**Sb:cb37 (sb:cb37), Danio rerio**

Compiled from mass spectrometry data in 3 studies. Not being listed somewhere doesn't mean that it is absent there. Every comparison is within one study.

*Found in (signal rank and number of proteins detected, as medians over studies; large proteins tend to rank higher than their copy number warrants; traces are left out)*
- heart	#150 of 1200 (1 study)
- eye	#1700 of 2700 (1 study)
- larva	#3000 of 6000 (1 study)